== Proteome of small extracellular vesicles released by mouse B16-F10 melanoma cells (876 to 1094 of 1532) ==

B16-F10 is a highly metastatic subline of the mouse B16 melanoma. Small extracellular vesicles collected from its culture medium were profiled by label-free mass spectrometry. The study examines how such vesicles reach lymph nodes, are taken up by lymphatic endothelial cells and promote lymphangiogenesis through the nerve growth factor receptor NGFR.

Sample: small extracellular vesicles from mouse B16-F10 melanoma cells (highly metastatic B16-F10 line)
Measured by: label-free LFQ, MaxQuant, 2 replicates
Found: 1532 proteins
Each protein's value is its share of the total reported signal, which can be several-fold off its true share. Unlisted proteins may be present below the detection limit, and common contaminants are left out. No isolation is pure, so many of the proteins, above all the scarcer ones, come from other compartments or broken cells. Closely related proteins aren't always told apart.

876. Cldnd1, Claudin domain-containing protein 1 [Q9CQX5]	61 ppm, known location: cell junction and tight junction
877. Dbnl, Drebrin-like protein [Q62418]	60 ppm, known location: cytoplasm and cytoskeleton
878. Dlg1, Disks large homolog 1 [Q811D0]	60 ppm, known location: cell membrane and basolateral cell membrane
879. B4gat1, Beta-1,4-glucuronyltransferase 1 [Q8BWP8]	60 ppm, seen in 1 of 2, known location: Golgi
880. Dcbld2, Discoidin, CUB and LCCL domain-containing protein 2 [Q91ZV3]	60 ppm, known location: membrane
881. Cox5a, Cytochrome c oxidase subunit 5A, mitochondrial [P12787]	60 ppm, known location: mitochondrion
882. Arpc4, Actin-related protein 2/3 complex subunit 4 [P59999]	60 ppm, known location: cytoplasm and cytoskeleton
883. Ipo7, Importin-7 [Q9EPL8]	60 ppm, known location: cytoplasm and nucleus
884. Gnao1, Guanine nucleotide-binding protein G(o) subunit alpha [P18872]	59 ppm, known location: cell membrane and membrane
885. Slc39a6, Zinc transporter ZIP6 [Q8C145]	59 ppm, known location: cell membrane and cell projection
886. Piezo1, Piezo-type mechanosensitive ion channel component 1 [E2JF22]	59 ppm, known location: endoplasmic reticulum and cell membrane
887. Dnajb1, DnaJ homolog subfamily B member 1 [Q9QYJ3]	59 ppm, known location: cytoplasm and nucleus
888. Palm, Paralemmin-1 [Q9Z0P4]	59 ppm, known location: cell membrane and cell projection
889. Psma2, Proteasome subunit alpha type-2 [P49722]	58 ppm, known location: cytoplasm and nucleus
890. Ruvbl1, RuvB-like 1 [P60122]	58 ppm, known location: nucleus and nucleoplasm
891. Mthfd1l, Monofunctional C1-tetrahydrofolate synthase, mitochondrial [Q3V3R1]	58 ppm, known location: mitochondrion
892. Oca2, P protein [Q62052]	58 ppm, known location: melanosome membrane
893. Gng5, Guanine nucleotide-binding protein G(I)/G(S)/G(O) subunit gamma-5 [Q80SZ7]	58 ppm, known location: cell membrane
894. Cd9, CD9 antigen [P40240]	58 ppm, known location: cell membrane and membrane
895. Lamb2, Laminin subunit beta-2 [Q61292]	58 ppm, known location: secreted and extracellular space
896. Pld1, Phospholipase [Q6NVF2]	57 ppm
897. Pin1, Peptidyl-prolyl cis-trans isomerase NIMA-interacting 1 [Q9QUR7]	57 ppm, known location: nucleus and cytoplasm
898. Rnf11, RING finger protein 11 [Q9QYK7]	57 ppm, known location: early endosome and recycling endosome
899. Psma5, Proteasome subunit alpha type-5 [Q9Z2U1]	57 ppm, known location: cytoplasm and nucleus
900. Gprc5b, G-protein coupled receptor family C group 5 member B [Q923Z0]	56 ppm, known location: cell membrane and cytoplasmic vesicle membrane
901. Tinagl1, Tubulointerstitial nephritis antigen-like [Q99JR5]	56 ppm, known location: secreted
902. Itga1, Integrin alpha-1 [Q3V3R4]	56 ppm, known location: membrane
903. Myl12b/Myl9, Myosin regulatory light chain 12B [Q3THE2]	56 ppm
904. Syncrip, Heterogeneous nuclear ribonucleoprotein Q [Q7TMK9]	56 ppm, known location: nucleus and nucleoplasm
905. Rps19, Small ribosomal subunit protein eS19 [Q9CZX8]	56 ppm, known location: cytoplasm and nucleus
906. Aco2, Aconitate hydratase, mitochondrial [Q99KI0]	56 ppm, known location: mitochondrion
907. Eif4h, Eukaryotic translation initiation factor 4H [Q9WUK2]	56 ppm, known location: cytoplasm and perinuclear region
908. Twf1, Twinfilin-1 [Q91YR1]	56 ppm, known location: cytoplasm and cytoskeleton
909. Rpl12, Large ribosomal subunit protein uL11 [P35979]	56 ppm, known location: cytoplasm
910. Shc1, SHC-transforming protein 1 [P98083]	55 ppm, known location: cytoplasm and cell junction
911. Tmem168, Transmembrane protein 168 [Q91VX9]	55 ppm, known location: nucleus
912. Dlst, Dihydrolipoyllysine-residue succinyltransferase component of 2-oxoglutarate dehydrogenase complex, mitochondrial [Q9D2G2]	54 ppm, known location: mitochondrion and nucleus
913. Uqcrc1, Cytochrome b-c1 complex subunit 1, mitochondrial [Q9CZ13]	54 ppm, known location: mitochondrion
914. Fermt2, Fermitin family homolog 2 [Q8CIB5]	54 ppm, known location: cytoplasm and cell cortex
915. Impdh2, Inosine-5'-monophosphate dehydrogenase 2 [P24547]	54 ppm, known location: cytoplasm and nucleus
916. Wars1, Tryptophan--tRNA ligase, cytoplasmic [P32921]	54 ppm, known location: cytoplasm
917. Cc2d1a, Coiled-coil and C2 domain-containing protein 1A [Q8K1A6]	54 ppm, known location: cytoplasm and nucleus
918. Glipr2, Golgi-associated plant pathogenesis-related protein 1 [Q9CYL5]	54 ppm, known location: Golgi
919. Strap, Serine-threonine kinase receptor-associated protein [Q9Z1Z2]	54 ppm, known location: cytoplasm and nucleus
920. Abi1, Abl interactor 1 [Q8CBW3]	54 ppm, known location: cytoplasm and nucleus
921. Sars1, Serine--tRNA ligase, cytoplasmic [P26638]	54 ppm, known location: cytoplasm and nucleus
922. Idh2, Isocitrate dehydrogenase [NADP], mitochondrial [P54071]	54 ppm, known location: mitochondrion
923. Arhgef39, Rho guanine nucleotide exchange factor 39 [Q66JY6]	54 ppm, known location: cell membrane
924. Myo5a, Unconventional myosin-Va [Q99104]	53 ppm
925. Slc6a17, Sodium-dependent neutral amino acid transporter SLC6A17 [Q8BJI1]	53 ppm, known location: cytoplasmic vesicle and secretory vesicle
926. Tulp4, Tubby-related protein 4 [Q9JIL5]	53 ppm, known location: cytoplasm
927. Pfkl, ATP-dependent 6-phosphofructokinase, liver type [P12382]	53 ppm, known location: cytoplasm
928. Il17ra, Interleukin-17 receptor A [Q60943]	53 ppm, known location: cell membrane
929. Iars1, Isoleucine--tRNA ligase, cytoplasmic [Q8BU30]	53 ppm, known location: cytoplasm and cytosol
930. Fam234a, Protein FAM234A [Q8C0Z1]	53 ppm, known location: membrane
931. Ccn1, CCN family member 1 [P18406]	53 ppm, seen in 1 of 2, known location: secreted
932. Tnip1, TNFAIP3-interacting protein 1 [Q9WUU8]	53 ppm, known location: cytoplasm and nucleus
933. Tmem132a, Transmembrane protein 132A [Q922P8]	53 ppm, known location: Golgi and endoplasmic reticulum
934. Lama4, Laminin subunit alpha-4 [P97927]	53 ppm, known location: secreted and extracellular space
935. Psmd3, 26S proteasome non-ATPase regulatory subunit 3 [P14685]	52 ppm
936. Esd, S-formylglutathione hydrolase [Q9R0P3]	52 ppm, known location: cytoplasm and cytoplasmic vesicle
937. Fkbp6, Inactive peptidyl-prolyl cis-trans isomerase FKBP6 [Q91XW8]	52 ppm, known location: cytoplasm and cytosol
938. Nme1, Nucleoside diphosphate kinase A [P15532]	51 ppm, known location: cytoplasm and nucleus
939. Ilf2, Interleukin enhancer-binding factor 2 [Q9CXY6]	51 ppm, known location: nucleus and nucleolus
940. Vps26a, Vacuolar protein sorting-associated protein 26A [P40336]	51 ppm, known location: cytoplasm and endosome membrane
941. Rtn4, Reticulon-4 [Q99P72]	51 ppm, known location: endoplasmic reticulum and cell membrane
942. Tmem63b, Mechanosensitive cation channel TMEM63B [Q3TWI9]	51 ppm, known location: cell membrane and endoplasmic reticulum
943. Nradd, Death domain-containing membrane protein NRADD [Q8CJ26]	51 ppm, known location: cell membrane and nucleus
944. Rpl28, Large ribosomal subunit protein eL28 [P41105]	51 ppm, known location: cytoplasm
945. Tmem127, Transmembrane protein 127 [Q8BGP5]	51 ppm, known location: cell membrane and cytoplasm
946. Optn, Optineurin [Q8K3K8]	51 ppm, known location: cytoplasm and perinuclear region
947. Tjp1, Tight junction protein 1 [P39447]	51 ppm, known location: cell membrane and cell junction
948. Tmem185b/Tmem185a, Transmembrane protein 185B [Q8R3R5]	50 ppm, known location: membrane
949. Skp1, S-phase kinase-associated protein 1 [Q9WTX5]	50 ppm
950. Slc11a2, Natural resistance-associated macrophage protein 2 [P49282]	50 ppm, known location: Golgi and early endosome membrane
951. Adcy7, Adenylate cyclase type 7 [P51829]	50 ppm, known location: membrane
952. Ggh, Gamma-glutamyl hydrolase [Q9Z0L8]	50 ppm, seen in 1 of 2, known location: secreted and extracellular space
953. Psmd7, 26S proteasome non-ATPase regulatory subunit 7 [P26516]	49 ppm
954. Slc20a1, Sodium-dependent phosphate transporter 1 [Q61609]	49 ppm, known location: cell membrane
955. Arpc3, Actin-related protein 2/3 complex subunit 3 [Q9JM76]	49 ppm, known location: cytoplasm and cytoskeleton
956. Arl8a, ADP-ribosylation factor-like protein 8A [Q8VEH3]	49 ppm, known location: late endosome membrane and lysosome
957. Slc37a2, Glucose-6-phosphate exchanger SLC37A2 [Q9WU81]	49 ppm, known location: endoplasmic reticulum
958. Snx5, Sorting nexin-5 [Q9D8U8]	49 ppm, known location: endosome and early endosome
959. Ap2m1, AP-2 complex subunit mu [P84091]	49 ppm, known location: cell membrane and membrane
960. Lpcat2, Lysophosphatidylcholine acyltransferase 2 [Q8BYI6]	49 ppm, known location: endoplasmic reticulum and Golgi
961. Tardbp, TAR DNA-binding protein 43 [Q921F2]	48 ppm, known location: nucleus and cytoplasm
962. Eef1b, Elongation factor 1-beta [O70251]	48 ppm
963. Atp5po, ATP synthase peripheral stalk subunit OSCP, mitochondrial [Q9DB20]	48 ppm, known location: mitochondrion
964. Brs3, Bombesin receptor subtype-3 [O54798]	48 ppm, known location: cell membrane
965. Slc4a4, Electrogenic sodium bicarbonate cotransporter 1 [O88343]	48 ppm, known location: basolateral cell membrane and cell membrane
966. Ncl, Nucleolin [P09405]	48 ppm, known location: nucleus and nucleolus
967. Pttg1ip, Pituitary tumor-transforming gene 1 protein-interacting protein [Q8R143]	47 ppm, known location: cell membrane and cytoplasm
968. Acat1, Acetyl-CoA acetyltransferase, mitochondrial [Q8QZT1]	47 ppm, known location: mitochondrion
969. Lhfpl2, LHFPL tetraspan subfamily member 2 protein [Q8BGA2]	47 ppm, known location: membrane
970. Hint1, Adenosine 5'-monophosphoramidase HINT1 [P70349]	47 ppm, seen in 1 of 2, known location: cytoplasm and nucleus
971. Cndp2, Cytosolic non-specific dipeptidase [Q9D1A2]	47 ppm, known location: cytoplasm
972. Epha7, Ephrin type-A receptor 7 [Q61772]	47 ppm, known location: cell membrane
973. Ptpmt1, Phosphatidylglycerophosphatase and protein-tyrosine phosphatase 1 [Q66GT5]	47 ppm, known location: mitochondrion
974. Cerk, Ceramide kinase [Q8K4Q7]	47 ppm, known location: cytoplasm and cell membrane
975. Coro1a, Coronin-1A [O89053]	47 ppm, known location: cytoplasm and cytoskeleton
976. Kpna3, Importin subunit alpha-4 [O35344]	46 ppm, known location: cytoplasm and nucleus
977. Lman2, Vesicular integral-membrane protein VIP36 [Q9DBH5]	46 ppm, known location: Golgi
978. F10, Coagulation factor X [O88947]	46 ppm, known location: secreted
979. Ugdh, UDP-glucose 6-dehydrogenase [O70475]	46 ppm
980. Slc35f1, Solute carrier family 35 member F1 [Q8BGK5]	46 ppm, known location: cytoplasmic vesicle and secretory vesicle
981. Atrnl1, Attractin-like protein 1 [Q6A051]	45 ppm, known location: cell membrane
982. Chic2, Cysteine-rich hydrophobic domain-containing protein 2 [Q9D9G3]	45 ppm, known location: membrane and Golgi
983. Lamtor5, Ragulator complex protein LAMTOR5 [Q9D1L9]	45 ppm, known location: lysosome and cytoplasm
984. Timp3, Metalloproteinase inhibitor 3 [P39876]	45 ppm, known location: secreted and extracellular space
985. Uap1l1, UDP-N-acetylhexosamine pyrophosphorylase-like protein 1 [Q3TW96]	45 ppm
986. Septin11, Septin-11 [Q8C1B7]	45 ppm, known location: cytoplasm and cytoskeleton
987. Cemip2, Cell surface hyaluronidase [Q5FWI3]	45 ppm, known location: cell membrane
988. Panx1, Pannexin-1 [Q9JIP4]	45 ppm, known location: cell membrane and endoplasmic reticulum
989. Gdi1, Rab GDP dissociation inhibitor alpha [P50396]	45 ppm, known location: cytoplasm and Golgi
990. Tulp3, Tubby-related protein 3 [O88413]	45 ppm, known location: nucleus and cell membrane
991. Smurf2, E3 ubiquitin-protein ligase SMURF2 [A2A5Z6]	44 ppm, known location: nucleus and cytoplasm
992. Rpl31, Large ribosomal subunit protein eL31 [P62900]	44 ppm, seen in 1 of 2, known location: cytoplasm
993. Rpl36, Large ribosomal subunit protein eL36 [P47964]	44 ppm, known location: cytoplasm and cytosol
994. Rpl9, Large ribosomal subunit protein uL6 [P51410]	44 ppm, known location: cytoplasm
995. Atp13a2, Polyamine-transporting ATPase 13A2 [Q9CTG6]	44 ppm, known location: lysosome and late endosome membrane
996. Vangl2, Vang-like protein 2 [Q91ZD4]	44 ppm, known location: cell membrane
997. Gpr108, Protein GPR108 [Q91WD0]	44 ppm, seen in 1 of 2, known location: Golgi
998. Psma7/Psma8, Proteasome subunit alpha type-7 [Q9Z2U0]	43 ppm, known location: cytoplasm and nucleus
999. Laptm4b, Lysosomal-associated transmembrane protein 4B [Q91XQ6]	43 ppm, seen in 1 of 2, known location: endomembrane system and late endosome membrane
1000. Sema6d, Semaphorin-6D [Q76KF0]	43 ppm, known location: cell membrane
1001. Hgd, Homogentisate 1,2-dioxygenase [O09173]	43 ppm, seen in 1 of 2
1002. Sri, Sorcin [Q6P069]	43 ppm, known location: cytoplasm and sarcoplasmic reticulum membrane
1003. Zdhhc15, Palmitoyltransferase ZDHHC15 [Q8BGJ0]	42 ppm, known location: Golgi and postsynaptic density
1004. Pabpc4, Polyadenylate-binding protein [Q91YZ8]	42 ppm
1005. Gga1, ADP-ribosylation factor-binding protein GGA1 [Q8R0H9]	42 ppm, known location: Golgi and endosome membrane
1006. Ganab, Neutral alpha-glucosidase AB [Q8BHN3]	42 ppm, known location: endoplasmic reticulum and Golgi
1007. RTRAF, RNA transcription, translation and transport factor protein [Q9CQE8]	42 ppm, known location: nucleus and cytoplasm
1008. Kpna2, Importin subunit alpha-1 [P52293]	42 ppm, known location: cytoplasm and nucleus
1009. Vdac3, Non-selective voltage-gated ion channel VDAC3 [Q60931]	42 ppm, known location: mitochondrion and membrane
1010. Thbs4, Thrombospondin-4 [Q9Z1T2]	42 ppm, seen in 1 of 2, known location: endoplasmic reticulum and sarcoplasmic reticulum
1011. Cpe, Carboxypeptidase E [Q00493]	42 ppm, known location: cytoplasmic vesicle and secretory vesicle
1012. Adcy3, Adenylate cyclase type 3 [Q8VHH7]	41 ppm, known location: cell membrane and cell projection
1013. P2rx7, P2X purinoceptor 7 [Q9Z1M0]	41 ppm, known location: cell membrane
1014. Bag2, BAG family molecular chaperone regulator 2 [Q91YN9]	41 ppm
1015. Pals2, Protein PALS2 [Q9JLB0]	41 ppm, known location: membrane
1016. Psmd12, 26S proteasome non-ATPase regulatory subunit 12 [Q9D8W5]	41 ppm
1017. Pdf, Peptide deformylase, mitochondrial [S4R2K0]	40 ppm, known location: mitochondrion
1018. Atp5pd, ATP synthase peripheral stalk subunit d, mitochondrial [Q9DCX2]	40 ppm, known location: mitochondrion
1019. Mgat5, Alpha-1,6-mannosylglycoprotein 6-beta-N-acetylglucosaminyltransferase A [Q8R4G6]	40 ppm, known location: Golgi and perikaryon
1020. Rnf19a, E3 ubiquitin-protein ligase RNF19A [P50636]	40 ppm, known location: membrane and cytoplasm
1021. Nisch, Nischarin [Q80TM9]	40 ppm, known location: cell membrane and cytoplasm
1022. Ndrg3, Protein NDRG3 [Q9QYF9]	40 ppm
1023. Psma1, Proteasome subunit alpha type-1 [Q9R1P4]	40 ppm, known location: cytoplasm and nucleus
1024. Hnrnpab, Heterogeneous nuclear ribonucleoprotein A/B [Q99020]	40 ppm, known location: nucleus and cytoplasm
1025. Tmem222, Transmembrane protein 222 [Q8BVA2]	39 ppm, known location: membrane and cell projection
1026. Srp9, Signal recognition particle 9 kDa protein [P49962]	39 ppm, seen in 1 of 2, known location: cytoplasm
1027. Ctdsp1, Carboxy-terminal domain RNA polymerase II polypeptide A small phosphatase 1 [P58466]	39 ppm, known location: nucleus
1028. Lrp8, Low-density lipoprotein receptor-related protein 8 [Q924X6]	39 ppm, known location: cell membrane and secreted
1029. Crip2, Cysteine-rich protein 2 [Q9DCT8]	39 ppm
1030. Tmc6, Transmembrane channel-like protein 6 [Q7TN60]	39 ppm, known location: endoplasmic reticulum
1031. Efr3a, Protein EFR3 homolog A [Q8BG67]	39 ppm, known location: cell membrane and cytoplasm
1032. Slc19a2, Thiamine transporter 1 [Q9EQN9]	39 ppm, seen in 1 of 2, known location: cell membrane
1033. Nherf1, Na(+)/H(+) exchange regulatory cofactor NHE-RF1 [P70441]	39 ppm, known location: cytoplasm and apical cell membrane
1034. Tkt, Transketolase [P40142]	39 ppm
1035. Nras, GTPase NRas [P08556]	39 ppm, seen in 1 of 2, known location: cell membrane and Golgi
1036. Gusb, Beta-glucuronidase [P12265]	38 ppm, known location: lysosome and endoplasmic reticulum
1037. Ephb4, Ephrin type-B receptor 4 [P54761]	38 ppm, known location: cell membrane
1038. Tmed2, Transmembrane emp24 domain-containing protein 2 [Q9R0Q3]	38 ppm, known location: cytoplasmic vesicle membrane and cytoplasmic vesicle
1039. Tmem248, Transmembrane protein 248 [Q3TBN1]	38 ppm, known location: membrane
1040. Tagln2, Transgelin-2 [Q9WVA4]	38 ppm
1041. Abca5, Cholesterol transporter ABCA5 [Q8K448]	38 ppm, known location: Golgi and lysosome
1042. Kiaa0319l, Dyslexia-associated protein KIAA0319-like protein [Q8K135]	38 ppm, known location: cytoplasmic granule membrane and Golgi
1043. Tmc8, Transmembrane channel-like protein 8 [Q7TN58]	38 ppm, known location: endoplasmic reticulum and Golgi
1044. Cdk1, Cyclin-dependent kinase 1 [P11440]	38 ppm, known location: nucleus and cytoplasm
1045. Hnrnpa3, Heterogeneous nuclear ribonucleoprotein A3 [Q8BG05]	37 ppm, known location: nucleus
1046. Adam17, Disintegrin and metalloproteinase domain-containing protein 17 [Q9Z0F8]	37 ppm, known location: cell membrane and secreted
1047. Mtpn, Myotrophin [P62774]	37 ppm, known location: cytoplasm and nucleus
1048. Rpl22, Large ribosomal subunit protein eL22 [P67984]	37 ppm, known location: cytoplasm
1049. Psmd14, 26S proteasome non-ATPase regulatory subunit 14 [O35593]	37 ppm
1050. Masp1, Mannan-binding lectin serine protease 1 [P98064]	37 ppm, known location: secreted
1051. FRRS1, Ferric-chelate reductase 1 [Q8K385]	37 ppm, known location: membrane
1052. Ext2, Exostosin-2 [P70428]	37 ppm, known location: Golgi and endoplasmic reticulum
1053. Abce1, ATP-binding cassette sub-family E member 1 [P61222]	37 ppm, known location: cytoplasm and mitochondrion
1054. Efcab14, EF-hand calcium-binding domain-containing protein 14 [Q8BGQ6]	37 ppm
1055. Src, Proto-oncogene tyrosine-protein kinase Src [P05480]	37 ppm, known location: cell membrane and mitochondrion
1056. Snx17, Sorting nexin-17 [Q8BVL3]	37 ppm, known location: cytoplasm and early endosome
1057. Stam, Signal transducing adapter molecule 1 [P70297]	37 ppm, known location: cytoplasm and early endosome membrane
1058. Spns1, Protein spinster homolog 1 [Q8R0G7]	37 ppm, known location: lysosome
1059. Tnfrsf19, Tumor necrosis factor receptor superfamily member 19 [Q9JLL3]	37 ppm, known location: cell membrane and secreted
1060. Slc29a3, Equilibrative nucleoside transporter 3 [Q99P65]	37 ppm, known location: lysosome and late endosome membrane
1061. Cpne3, Copine-3 [Q8BT60]	36 ppm, known location: nucleus and cytoplasm
1062. Mfsd1, Lysosomal dipeptide transporter MFSD1 [Q9DC37]	36 ppm, known location: lysosome
1063. Mob1a/Mob1b, MOB kinase activator 1A [Q921Y0]	36 ppm
1064. Coro1c, Coronin-1C [Q9WUM4]	36 ppm, known location: cell membrane and cell projection
1065. Cox4i1, Cytochrome c oxidase subunit 4 isoform 1, mitochondrial [P19783]	36 ppm, known location: mitochondrion
1066. H2-K1, H-2 class I histocompatibility antigen, K-B alpha chain [P01901]	36 ppm, known location: membrane
1067. Rab12, Ras-related protein Rab-12 [P35283]	36 ppm, known location: recycling endosome membrane and lysosome
1068. Ncald, Neurocalcin-delta [Q91X97]	36 ppm
1069. Cdca3, Cell division cycle-associated protein 3 [Q99M54]	36 ppm, known location: cytoplasm and cytosol
1070. Dnajb6, DnaJ homolog subfamily B member 6 [O54946]	35 ppm, known location: cytoplasm and perinuclear region
1071. Cttn, Src substrate cortactin [Q60598]	35 ppm, known location: cytoplasm and cytoskeleton
1072. Cdip1, Cell death-inducing p53-target protein 1 [Q9DB75]	35 ppm, seen in 1 of 2, known location: late endosome membrane and lysosome
1073. Psmb6, Proteasome subunit beta type-6 [Q60692]	35 ppm, known location: cytoplasm and nucleus
1074. Ctsa, Lysosomal protective protein [P16675]	35 ppm, known location: lysosome
1075. Snx8, Sorting nexin-8 [Q8CFD4]	35 ppm, known location: early endosome membrane
1076. Lrp5, Low-density lipoprotein receptor-related protein 5 [Q91VN0]	35 ppm, known location: membrane and endoplasmic reticulum
1077. C1qbp, Complement component 1 Q subcomponent-binding protein, mitochondrial [O35658]	35 ppm, known location: mitochondrion and nucleus
1078. Atp6v1f, V-type proton ATPase subunit F [Q9D1K2]	35 ppm, known location: cytoplasmic vesicle and secretory vesicle
1079. Znrf3, E3 ubiquitin-protein ligase ZNRF3 [Q5SSZ7]	35 ppm, known location: cell membrane
1080. Cd320, CD320 antigen [Q9Z1P5]	35 ppm, known location: cell membrane
1081. Rab18, Ras-related protein Rab-18 [P35293]	35 ppm, known location: endoplasmic reticulum and Golgi
1082. Mthfd2, Bifunctional methylenetetrahydrofolate dehydrogenase/cyclohydrolase, mitochondrial [P18155]	35 ppm, known location: mitochondrion
1083. Spred1, Sprouty-related, EVH1 domain-containing protein 1 [Q924S8]	34 ppm, known location: cell membrane and membrane
1084. Gart, Trifunctional purine biosynthetic protein adenosine-3 [Q64737]	34 ppm
1085. Slc25a3, Solute carrier family 25 member 3 [Q8VEM8]	34 ppm, known location: mitochondrion
1086. Plekhh3, Pleckstrin homology domain-containing family H member 3 [Q8VCE9]	34 ppm
1087. Slc39a14, Metal cation symporter ZIP14 [Q75N73]	34 ppm, known location: cell membrane and apical cell membrane
1088. Mical3, [F-actin]-monooxygenase MICAL3 [Q8CJ19]	34 ppm, known location: cytoplasm and cell cortex
1089. Tax1bp3, Tax1-binding protein 3 [Q9DBG9]	34 ppm, known location: cytoplasm and nucleus
1090. Plin3, Perilipin-3 [Q9DBG5]	34 ppm, known location: lipid droplet and endosome membrane
1091. Fh, Fumarate hydratase, mitochondrial [P97807]	34 ppm, known location: mitochondrion and cytoplasm
1092. Eif3f, Eukaryotic translation initiation factor 3 subunit F [Q9DCH4]	34 ppm, known location: cytoplasm
1093. Ifngr1, Interferon gamma receptor 1 [P15261]	34 ppm, known location: cell membrane
1094. Ilf3, Interleukin enhancer-binding factor 3 [Q9Z1X4]	34 ppm, known location: nucleus and nucleolus